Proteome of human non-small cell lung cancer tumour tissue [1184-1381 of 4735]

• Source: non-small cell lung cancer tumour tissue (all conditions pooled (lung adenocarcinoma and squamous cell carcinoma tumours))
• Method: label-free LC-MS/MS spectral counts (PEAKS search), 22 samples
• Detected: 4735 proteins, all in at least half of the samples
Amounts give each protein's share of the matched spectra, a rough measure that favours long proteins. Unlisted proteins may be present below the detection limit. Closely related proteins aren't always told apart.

{"Rank": 1184, "Gene": "ANK3", "Protein": "Ankyrin-3", "Share (%)": 0.023}
{"Rank": 1185, "Gene": "AIP", "Protein": "AH receptor-interacting protein", "Share (%)": 0.023}
{"Rank": 1186, "Gene": "TUBA1C", "Protein": "Tubulin alpha-1C chain", "Share (%)": 0.023}
{"Rank": 1187, "Gene": "MAT2A", "Protein": "S-adenosylmethionine synthase isoform type-2", "Share (%)": 0.023}
{"Rank": 1188, "Gene": "ACSL5", "Protein": "Long-chain-fatty-acid--CoA ligase 5", "Share (%)": 0.023}
{"Rank": 1189, "Gene": "NCEH1", "Protein": "Neutral cholesterol ester hydrolase 1", "Share (%)": 0.023}
{"Rank": 1190, "Gene": "EIF3H", "Protein": "Eukaryotic translation initiation factor 3 subunit H", "Share (%)": 0.023}
{"Rank": 1191, "Gene": "ALCAM", "Protein": "CD166 antigen", "Share (%)": 0.023}
{"Rank": 1192, "Gene": "NIPSNAP3A", "Protein": "Protein NipSnap homolog 3A", "Share (%)": 0.023}
{"Rank": 1193, "Gene": "UBE2V1", "Protein": "Ubiquitin-conjugating enzyme E2 variant 1", "Share (%)": 0.023}
{"Rank": 1194, "Gene": "TMED7", "Protein": "Transmembrane emp24 domain-containing protein 7", "Share (%)": 0.023}
{"Rank": 1195, "Gene": "SCRIB", "Protein": "Protein scribble homolog", "Share (%)": 0.023}
{"Rank": 1196, "Gene": "UBE2O", "Protein": "(E3-independent) E2 ubiquitin-conjugating enzyme", "Share (%)": 0.023}
{"Rank": 1197, "Gene": "AHCYL1", "Protein": "S-adenosylhomocysteine hydrolase-like protein 1", "Share (%)": 0.023}
{"Rank": 1198, "Gene": "RCC1", "Protein": "Regulator of chromosome condensation", "Share (%)": 0.023}
{"Rank": 1199, "Gene": "NAXE", "Protein": "NAD(P)H-hydrate epimerase", "Share (%)": 0.022}
{"Rank": 1200, "Gene": "CUL1", "Protein": "Cullin-1", "Share (%)": 0.022}
{"Rank": 1201, "Gene": "SFXN1", "Protein": "Sideroflexin-1", "Share (%)": 0.022}
{"Rank": 1202, "Gene": "LYN", "Protein": "Tyrosine-protein kinase Lyn", "Share (%)": 0.022}
{"Rank": 1203, "Gene": "TST", "Protein": "Thiosulfate sulfurtransferase", "Share (%)": 0.022}
{"Rank": 1204, "Gene": "RAB21", "Protein": "Ras-related protein Rab-21", "Share (%)": 0.022}
{"Rank": 1205, "Gene": "UBQLN1", "Protein": "Ubiquilin-1", "Share (%)": 0.022}
{"Rank": 1206, "Gene": "PSMD10", "Protein": "26S proteasome non-ATPase regulatory subunit 10", "Share (%)": 0.022}
{"Rank": 1207, "Gene": "PPT1", "Protein": "Palmitoyl-protein thioesterase 1", "Share (%)": 0.022}
{"Rank": 1208, "Gene": "RAB3GAP2", "Protein": "Rab3 GTPase-activating protein non-catalytic subunit", "Share (%)": 0.022}
{"Rank": 1209, "Gene": "RAN", "Protein": "GTP-binding nuclear protein Ran", "Share (%)": 0.022}
{"Rank": 1210, "Gene": "NDUFS3", "Protein": "NADH dehydrogenase [ubiquinone] iron-sulfur protein 3, mitochondrial", "Share (%)": 0.022}
{"Rank": 1211, "Gene": "MT-CO2", "Protein": "Cytochrome c oxidase subunit 2", "Share (%)": 0.022}
{"Rank": 1212, "Gene": "ILVBL", "Protein": "2-hydroxyacyl-CoA lyase 2", "Share (%)": 0.022}
{"Rank": 1213, "Gene": "BAG6", "Protein": "Large proline-rich protein BAG6", "Share (%)": 0.022}
{"Rank": 1214, "Gene": "PPM1F", "Protein": "Protein phosphatase 1F", "Share (%)": 0.022}
{"Rank": 1215, "Gene": "COPG2", "Protein": "Coatomer subunit gamma-2", "Share (%)": 0.022}
{"Rank": 1216, "Gene": "RAB10", "Protein": "Ras-related protein Rab-10", "Share (%)": 0.022}
{"Rank": 1217, "Gene": "NEK9", "Protein": "Serine/threonine-protein kinase Nek9", "Share (%)": 0.022}
{"Rank": 1218, "Gene": "ARFIP1", "Protein": "Arfaptin-1", "Share (%)": 0.022}
{"Rank": 1219, "Gene": "GSTT1", "Protein": "Glutathione S-transferase theta-1", "Share (%)": 0.022}
{"Rank": 1220, "Gene": "SEC22B", "Protein": "Vesicle-trafficking protein SEC22b", "Share (%)": 0.022}
{"Rank": 1221, "Gene": "FARP1", "Protein": "FERM, ARHGEF and pleckstrin domain-containing protein 1", "Share (%)": 0.022}
{"Rank": 1222, "Gene": "HINT1", "Protein": "Adenosine 5'-monophosphoramidase HINT1", "Share (%)": 0.022}
{"Rank": 1223, "Gene": "GRB2", "Protein": "Growth factor receptor-bound protein 2", "Share (%)": 0.022}
{"Rank": 1224, "Gene": "NAA15", "Protein": "N-alpha-acetyltransferase 15, NatA auxiliary subunit", "Share (%)": 0.022}
{"Rank": 1225, "Gene": "STT3A", "Protein": "Dolichyl-diphosphooligosaccharide--protein glycosyltransferase subunit STT3A", "Share (%)": 0.022}
{"Rank": 1226, "Gene": "RPL17", "Protein": "Large ribosomal subunit protein uL22", "Share (%)": 0.022}
{"Rank": 1227, "Gene": "MAOB", "Protein": "Amine oxidase [flavin-containing] B", "Share (%)": 0.022}
{"Rank": 1228, "Gene": "RPS13", "Protein": "Small ribosomal subunit protein uS15", "Share (%)": 0.022}
{"Rank": 1229, "Gene": "PSMB3", "Protein": "Proteasome subunit beta type-3", "Share (%)": 0.022}
{"Rank": 1230, "Gene": "TJP2", "Protein": "Tight junction protein 2", "Share (%)": 0.022}
{"Rank": 1231, "Gene": "ME1", "Protein": "NADP-dependent malic enzyme", "Share (%)": 0.022}
{"Rank": 1232, "Gene": "NDUFV2", "Protein": "NADH dehydrogenase [ubiquinone] flavoprotein 2, mitochondrial", "Share (%)": 0.022}
{"Rank": 1233, "Gene": "ATP6V1C1", "Protein": "V-type proton ATPase subunit C 1", "Share (%)": 0.022}
{"Rank": 1234, "Gene": "RHOG", "Protein": "Rho-related GTP-binding protein RhoG", "Share (%)": 0.022}
{"Rank": 1235, "Gene": "PGM5", "Protein": "Phosphoglucomutase-like protein 5", "Share (%)": 0.022}
{"Rank": 1236, "Gene": "STOML2", "Protein": "Stomatin-like protein 2, mitochondrial", "Share (%)": 0.022}
{"Rank": 1237, "Gene": "BSG", "Protein": "Basigin", "Share (%)": 0.022}
{"Rank": 1238, "Gene": "GNB4", "Protein": "Guanine nucleotide-binding protein subunit beta-4", "Share (%)": 0.022}
{"Rank": 1239, "Gene": "HNRNPH2", "Protein": "Heterogeneous nuclear ribonucleoprotein H2", "Share (%)": 0.022}
{"Rank": 1240, "Gene": "SKIC8", "Protein": "Superkiller complex protein 8", "Share (%)": 0.022}
{"Rank": 1241, "Gene": "C11orf54", "Protein": "Ester hydrolase C11orf54", "Share (%)": 0.022}
{"Rank": 1242, "Gene": "BCAT2", "Protein": "Branched-chain-amino-acid aminotransferase, mitochondrial", "Share (%)": 0.022}
{"Rank": 1243, "Gene": "PDS5B", "Protein": "Sister chromatid cohesion protein PDS5 homolog B", "Share (%)": 0.022}
{"Rank": 1244, "Gene": "ELAVL1", "Protein": "ELAV-like protein 1", "Share (%)": 0.022}
{"Rank": 1245, "Gene": "PXDN", "Protein": "Peroxidasin homolog", "Share (%)": 0.022}
{"Rank": 1246, "Gene": "IPO4", "Protein": "Importin-4", "Share (%)": 0.022}
{"Rank": 1247, "Gene": "GYS1", "Protein": "Glycogen [starch] synthase, muscle", "Share (%)": 0.022}
{"Rank": 1248, "Gene": "SUSD2", "Protein": "Sushi domain-containing protein 2", "Share (%)": 0.021}
{"Rank": 1249, "Gene": "LAMA4", "Protein": "Laminin subunit alpha-4", "Share (%)": 0.021}
{"Rank": 1250, "Gene": "IGHA2", "Protein": "Immunoglobulin heavy constant alpha 2", "Share (%)": 0.021}
{"Rank": 1251, "Gene": "CDC37", "Protein": "Hsp90 co-chaperone Cdc37", "Share (%)": 0.021}
{"Rank": 1252, "Gene": "ADPGK", "Protein": "ADP-dependent glucokinase", "Share (%)": 0.021}
{"Rank": 1253, "Gene": "AGT", "Protein": "Angiotensinogen", "Share (%)": 0.021}
{"Rank": 1254, "Gene": "PAPSS2", "Protein": "Bifunctional 3'-phosphoadenosine 5'-phosphosulfate synthase 2", "Share (%)": 0.021}
{"Rank": 1255, "Gene": "TMED2", "Protein": "Transmembrane emp24 domain-containing protein 2", "Share (%)": 0.021}
{"Rank": 1256, "Gene": "EIF2AK2", "Protein": "Interferon-induced, double-stranded RNA-activated protein kinase", "Share (%)": 0.021}
{"Rank": 1257, "Gene": "UCHL1", "Protein": "Ubiquitin carboxyl-terminal hydrolase isozyme L1", "Share (%)": 0.021}
{"Rank": 1258, "Gene": "ADPRS", "Protein": "ADP-ribosylhydrolase ARH3", "Share (%)": 0.021}
{"Rank": 1259, "Gene": "ATP6V0D1", "Protein": "V-type proton ATPase subunit d 1", "Share (%)": 0.021}
{"Rank": 1260, "Gene": "WASHC5", "Protein": "WASH complex subunit 5", "Share (%)": 0.021}
{"Rank": 1261, "Gene": "CBX3", "Protein": "Chromobox protein homolog 3", "Share (%)": 0.021}
{"Rank": 1262, "Gene": "SFTPA2", "Protein": "Pulmonary surfactant-associated protein A2", "Share (%)": 0.021}
{"Rank": 1263, "Gene": "SEC24A", "Protein": "Protein transport protein Sec24A", "Share (%)": 0.021}
{"Rank": 1264, "Gene": "RPL15", "Protein": "Large ribosomal subunit protein eL15", "Share (%)": 0.021}
{"Rank": 1265, "Gene": "RRAS", "Protein": "Ras-related protein R-Ras", "Share (%)": 0.021}
{"Rank": 1266, "Gene": "DDX21", "Protein": "Nucleolar RNA helicase 2", "Share (%)": 0.021}
{"Rank": 1267, "Gene": "SEC23IP", "Protein": "SEC23-interacting protein", "Share (%)": 0.021}
{"Rank": 1268, "Gene": "MMP2", "Protein": "72 kDa type IV collagenase", "Share (%)": 0.021}
{"Rank": 1269, "Gene": "HCLS1", "Protein": "Hematopoietic lineage cell-specific protein", "Share (%)": 0.021}
{"Rank": 1270, "Gene": "NCF1", "Protein": "Neutrophil cytosol factor 1", "Share (%)": 0.021}
{"Rank": 1271, "Gene": "PPP1R12A", "Protein": "Protein phosphatase 1 regulatory subunit 12A", "Share (%)": 0.021}
{"Rank": 1272, "Gene": "CORO1B", "Protein": "Coronin-1B", "Share (%)": 0.021}
{"Rank": 1273, "Gene": "DARS2", "Protein": "Aspartate--tRNA ligase, mitochondrial", "Share (%)": 0.021}
{"Rank": 1274, "Gene": "NDUFA9", "Protein": "NADH dehydrogenase [ubiquinone] 1 alpha subcomplex subunit 9, mitochondrial", "Share (%)": 0.021}
{"Rank": 1275, "Gene": "PXN", "Protein": "Paxillin", "Share (%)": 0.021}
{"Rank": 1276, "Gene": "NRP1", "Protein": "Neuropilin-1", "Share (%)": 0.021}
{"Rank": 1277, "Gene": "MAPK3", "Protein": "Mitogen-activated protein kinase 3", "Share (%)": 0.021}
{"Rank": 1278, "Gene": "STRN", "Protein": "Striatin", "Share (%)": 0.021}
{"Rank": 1279, "Gene": "YWHAH", "Protein": "14-3-3 protein eta", "Share (%)": 0.021}
{"Rank": 1280, "Gene": "UBA7", "Protein": "Ubiquitin-like modifier-activating enzyme 7", "Share (%)": 0.021}
{"Rank": 1281, "Gene": "EIF3J", "Protein": "Eukaryotic translation initiation factor 3 subunit J", "Share (%)": 0.021}
{"Rank": 1282, "Gene": "PLIN2", "Protein": "Perilipin-2", "Share (%)": 0.021}
{"Rank": 1283, "Gene": "AFM", "Protein": "Afamin", "Share (%)": 0.021}
{"Rank": 1284, "Gene": "FUS", "Protein": "RNA-binding protein FUS", "Share (%)": 0.021}
{"Rank": 1285, "Gene": "UBXN4", "Protein": "UBX domain-containing protein 4", "Share (%)": 0.021}
{"Rank": 1286, "Gene": "HBG1", "Protein": "Hemoglobin subunit gamma-1", "Share (%)": 0.021}
{"Rank": 1287, "Gene": "PITPNA", "Protein": "Phosphatidylinositol transfer protein alpha isoform", "Share (%)": 0.021}
{"Rank": 1288, "Gene": "GALK1", "Protein": "Galactokinase", "Share (%)": 0.021}
{"Rank": 1289, "Gene": "UROD", "Protein": "Uroporphyrinogen decarboxylase", "Share (%)": 0.021}
{"Rank": 1290, "Gene": "ATP5PB", "Protein": "ATP synthase peripheral stalk subunit b, mitochondrial", "Share (%)": 0.021}
{"Rank": 1291, "Gene": "LYPLA1", "Protein": "Acyl-protein thioesterase 1", "Share (%)": 0.021}
{"Rank": 1292, "Gene": "DCXR", "Protein": "L-xylulose reductase", "Share (%)": 0.021}
{"Rank": 1293, "Gene": "FHL2", "Protein": "Four and a half LIM domains protein 2", "Share (%)": 0.021}
{"Rank": 1294, "Gene": "RPL7A", "Protein": "Large ribosomal subunit protein eL8", "Share (%)": 0.021}
{"Rank": 1295, "Gene": "GYG1", "Protein": "Glycogenin-1", "Share (%)": 0.021}
{"Rank": 1296, "Gene": "ISOC2", "Protein": "Isochorismatase domain-containing protein 2", "Share (%)": 0.021}
{"Rank": 1297, "Gene": "SUCLG1", "Protein": "Succinate--CoA ligase [ADP/GDP-forming] subunit alpha, mitochondrial", "Share (%)": 0.021}
{"Rank": 1298, "Gene": "COPS2", "Protein": "COP9 signalosome complex subunit 2", "Share (%)": 0.021}
{"Rank": 1299, "Gene": "SSR4", "Protein": "Translocon-associated protein subunit delta", "Share (%)": 0.021}
{"Rank": 1300, "Gene": "RANBP1", "Protein": "Ran-specific GTPase-activating protein", "Share (%)": 0.021}
{"Rank": 1301, "Gene": "FNTA", "Protein": "Protein farnesyltransferase/geranylgeranyltransferase type-1 subunit alpha", "Share (%)": 0.021}
{"Rank": 1302, "Gene": "CPOX", "Protein": "Oxygen-dependent coproporphyrinogen-III oxidase, mitochondrial", "Share (%)": 0.021}
{"Rank": 1303, "Gene": "NOP56", "Protein": "Nucleolar protein 56", "Share (%)": 0.021}
{"Rank": 1304, "Gene": "COPS3", "Protein": "COP9 signalosome complex subunit 3", "Share (%)": 0.021}
{"Rank": 1305, "Gene": "FTL", "Protein": "Ferritin light chain", "Share (%)": 0.021}
{"Rank": 1306, "Gene": "MYO1E", "Protein": "Unconventional myosin-Ie", "Share (%)": 0.021}
{"Rank": 1307, "Gene": "CORO1A", "Protein": "Coronin-1A", "Share (%)": 0.021}
{"Rank": 1308, "Gene": "MCM3", "Protein": "DNA replication licensing factor MCM3", "Share (%)": 0.021}
{"Rank": 1309, "Gene": "SNRPD3", "Protein": "Small nuclear ribonucleoprotein Sm D3", "Share (%)": 0.021}
{"Rank": 1310, "Gene": "RPS15A", "Protein": "Small ribosomal subunit protein uS8", "Share (%)": 0.021}
{"Rank": 1311, "Gene": "ATP1B3", "Protein": "Sodium/potassium-transporting ATPase subunit beta-3", "Share (%)": 0.021}
{"Rank": 1312, "Gene": "VPS29", "Protein": "Vacuolar protein sorting-associated protein 29", "Share (%)": 0.021}
{"Rank": 1313, "Gene": "IDE", "Protein": "Insulin-degrading enzyme", "Share (%)": 0.02}
{"Rank": 1314, "Gene": "MCCC1", "Protein": "Methylcrotonoyl-CoA carboxylase subunit alpha, mitochondrial", "Share (%)": 0.02}
{"Rank": 1315, "Gene": "SPARC", "Protein": "SPARC", "Share (%)": 0.02}
{"Rank": 1316, "Gene": "AASS", "Protein": "Alpha-aminoadipic semialdehyde synthase, mitochondrial", "Share (%)": 0.02}
{"Rank": 1317, "Gene": "ETHE1", "Protein": "Persulfide dioxygenase ETHE1, mitochondrial", "Share (%)": 0.02}
{"Rank": 1318, "Gene": "PRPSAP2", "Protein": "Phosphoribosyl pyrophosphate synthase-associated protein 2", "Share (%)": 0.02}
{"Rank": 1319, "Gene": "HLA-DRA", "Protein": "HLA class II histocompatibility antigen, DR alpha chain", "Share (%)": 0.02}
{"Rank": 1320, "Gene": "PGRMC1", "Protein": "Membrane-associated progesterone receptor component 1", "Share (%)": 0.02}
{"Rank": 1321, "Gene": "UBE2N", "Protein": "Ubiquitin-conjugating enzyme E2 N", "Share (%)": 0.02}
{"Rank": 1322, "Gene": "PPP1CA", "Protein": "Serine/threonine-protein phosphatase PP1-alpha catalytic subunit", "Share (%)": 0.02}
{"Rank": 1323, "Gene": "RAD50", "Protein": "DNA repair protein RAD50", "Share (%)": 0.02}
{"Rank": 1324, "Gene": "AGK", "Protein": "Acylglycerol kinase, mitochondrial", "Share (%)": 0.02}
{"Rank": 1325, "Gene": "MYO1G", "Protein": "Unconventional myosin-Ig", "Share (%)": 0.02}
{"Rank": 1326, "Gene": "INPP5D", "Protein": "Phosphatidylinositol 3,4,5-trisphosphate 5-phosphatase 1", "Share (%)": 0.02}
{"Rank": 1327, "Gene": "ATP1B1", "Protein": "Sodium/potassium-transporting ATPase subunit beta-1", "Share (%)": 0.02}
{"Rank": 1328, "Gene": "NUP98", "Protein": "Nuclear pore complex protein Nup98-Nup96", "Share (%)": 0.02}
{"Rank": 1329, "Gene": "OXSR1", "Protein": "Serine/threonine-protein kinase OSR1", "Share (%)": 0.02}
{"Rank": 1330, "Gene": "SKIC2", "Protein": "Superkiller complex protein 2", "Share (%)": 0.02}
{"Rank": 1331, "Gene": "BIN1", "Protein": "Myc box-dependent-interacting protein 1", "Share (%)": 0.02}
{"Rank": 1332, "Gene": "ELMO1", "Protein": "Engulfment and cell motility protein 1", "Share (%)": 0.02}
{"Rank": 1333, "Gene": "MMUT", "Protein": "Methylmalonyl-CoA mutase, mitochondrial", "Share (%)": 0.02}
{"Rank": 1334, "Gene": "MMS19", "Protein": "MMS19 nucleotide excision repair protein homolog", "Share (%)": 0.02}
{"Rank": 1335, "Gene": "EMILIN1", "Protein": "EMILIN-1", "Share (%)": 0.02}
{"Rank": 1336, "Gene": "NID1", "Protein": "Nidogen-1", "Share (%)": 0.02}
{"Rank": 1337, "Gene": "NID2", "Protein": "Nidogen-2", "Share (%)": 0.02}
{"Rank": 1338, "Gene": "COPS5", "Protein": "COP9 signalosome complex subunit 5", "Share (%)": 0.02}
{"Rank": 1339, "Gene": "LUC7L2", "Protein": "Putative RNA-binding protein Luc7-like 2", "Share (%)": 0.02}
{"Rank": 1340, "Gene": "MYO1B", "Protein": "Unconventional myosin-Ib", "Share (%)": 0.02}
{"Rank": 1341, "Gene": "SKP1", "Protein": "S-phase kinase-associated protein 1", "Share (%)": 0.02}
{"Rank": 1342, "Gene": "P3H1", "Protein": "Prolyl 3-hydroxylase 1", "Share (%)": 0.02}
{"Rank": 1343, "Gene": "DDRGK1", "Protein": "DDRGK domain-containing protein 1", "Share (%)": 0.02}
{"Rank": 1344, "Gene": "ATP6V1H", "Protein": "V-type proton ATPase subunit H", "Share (%)": 0.02}
{"Rank": 1345, "Gene": "BACC1", "Protein": "BPTF-associated chromatin complex component 1", "Share (%)": 0.02}
{"Rank": 1346, "Gene": "AFG3L2", "Protein": "Mitochondrial inner membrane m-AAA protease component AFG3L2", "Share (%)": 0.02}
{"Rank": 1347, "Gene": "DOCK8", "Protein": "Dedicator of cytokinesis protein 8", "Share (%)": 0.02}
{"Rank": 1348, "Gene": "RPRD1B", "Protein": "Regulation of nuclear pre-mRNA domain-containing protein 1B", "Share (%)": 0.02}
{"Rank": 1349, "Gene": "EWSR1", "Protein": "RNA-binding protein EWS", "Share (%)": 0.02}
{"Rank": 1350, "Gene": "PDCD6", "Protein": "Programmed cell death protein 6", "Share (%)": 0.02}
{"Rank": 1351, "Gene": "PTGR1", "Protein": "Prostaglandin reductase 1", "Share (%)": 0.02}
{"Rank": 1352, "Gene": "RSU1", "Protein": "Ras suppressor protein 1", "Share (%)": 0.02}
{"Rank": 1353, "Gene": "PPME1", "Protein": "Protein phosphatase methylesterase 1", "Share (%)": 0.02}
{"Rank": 1354, "Gene": "OGA", "Protein": "Protein O-GlcNAcase", "Share (%)": 0.02}
{"Rank": 1355, "Gene": "PICALM", "Protein": "Phosphatidylinositol-binding clathrin assembly protein", "Share (%)": 0.02}
{"Rank": 1356, "Gene": "PSMD8", "Protein": "26S proteasome non-ATPase regulatory subunit 8", "Share (%)": 0.02}
{"Rank": 1357, "Gene": "ATP6V1E1", "Protein": "V-type proton ATPase subunit E 1", "Share (%)": 0.02}
{"Rank": 1358, "Gene": "CYB5A", "Protein": "Cytochrome b5", "Share (%)": 0.02}
{"Rank": 1359, "Gene": "CCDC22", "Protein": "Coiled-coil domain-containing protein 22", "Share (%)": 0.02}
{"Rank": 1360, "Gene": "EIF6", "Protein": "Eukaryotic translation initiation factor 6", "Share (%)": 0.02}
{"Rank": 1361, "Gene": "EPB41L3", "Protein": "Band 4.1-like protein 3", "Share (%)": 0.02}
{"Rank": 1362, "Gene": "GIT2", "Protein": "ARF GTPase-activating protein GIT2", "Share (%)": 0.02}
{"Rank": 1363, "Gene": "MCU", "Protein": "Calcium uniporter protein, mitochondrial", "Share (%)": 0.02}
{"Rank": 1364, "Gene": "SACM1L", "Protein": "Phosphatidylinositol-3-phosphatase SAC1", "Share (%)": 0.02}
{"Rank": 1365, "Gene": "PRKCA", "Protein": "Protein kinase C alpha type", "Share (%)": 0.02}
{"Rank": 1366, "Gene": "RPLP1", "Protein": "Large ribosomal subunit protein P1", "Share (%)": 0.02}
{"Rank": 1367, "Gene": "FAH", "Protein": "Fumarylacetoacetase", "Share (%)": 0.02}
{"Rank": 1368, "Gene": "ATP2A3", "Protein": "Sarcoplasmic/endoplasmic reticulum calcium ATPase 3", "Share (%)": 0.02}
{"Rank": 1369, "Gene": "COTL1", "Protein": "Coactosin-like protein", "Share (%)": 0.02}
{"Rank": 1370, "Gene": "SAE1", "Protein": "SUMO-activating enzyme subunit 1", "Share (%)": 0.02}
{"Rank": 1371, "Gene": "PROS1", "Protein": "Vitamin K-dependent protein S", "Share (%)": 0.02}
{"Rank": 1372, "Gene": "CUL2", "Protein": "Cullin-2", "Share (%)": 0.02}
{"Rank": 1373, "Gene": "ACAD9", "Protein": "Complex I assembly factor ACAD9, mitochondrial", "Share (%)": 0.02}
{"Rank": 1374, "Gene": "HACD3", "Protein": "Very-long-chain (3R)-3-hydroxyacyl-CoA dehydratase 3", "Share (%)": 0.02}
{"Rank": 1375, "Gene": "PCCA", "Protein": "Propionyl-CoA carboxylase alpha chain, mitochondrial", "Share (%)": 0.02}
{"Rank": 1376, "Gene": "PURA", "Protein": "Transcriptional activator protein Pur-alpha", "Share (%)": 0.02}
{"Rank": 1377, "Gene": "CAMK2D", "Protein": "Calcium/calmodulin-dependent protein kinase type II subunit delta", "Share (%)": 0.02}
{"Rank": 1378, "Gene": "DAB2", "Protein": "Disabled homolog 2", "Share (%)": 0.02}
{"Rank": 1379, "Gene": "PTGES2", "Protein": "Prostaglandin E synthase 2", "Share (%)": 0.02}
{"Rank": 1380, "Gene": "FUCA1", "Protein": "Tissue alpha-L-fucosidase", "Share (%)": 0.02}
{"Rank": 1381, "Gene": "ENOPH1", "Protein": "Enolase-phosphatase E1", "Share (%)": 0.02}